Title: vers (LD20590p) in Drosophila melanogaster [Q9VTT2]

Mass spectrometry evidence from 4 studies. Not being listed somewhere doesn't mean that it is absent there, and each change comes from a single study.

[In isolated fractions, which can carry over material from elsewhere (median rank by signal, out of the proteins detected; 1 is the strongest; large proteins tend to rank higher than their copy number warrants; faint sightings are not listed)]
embryo, nuclear matrix | #190 of 1300 (1 study)
embryo, nucleus | #380 of 3600 (1 study)
Kc167 cells, nucleus | #800 of 3600 (1 study)

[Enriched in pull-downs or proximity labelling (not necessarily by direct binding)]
nuclear extracts of Drosophila S2 cells | hangover-FLAG anti-FLAG IP vs untagged control anti-FLAG IP | 14× (n=3)
nuclear extracts of Drosophila S2 cells | hangover-GFP anti-GFP IP vs untagged control anti-GFP IP | 7.8× (n=3)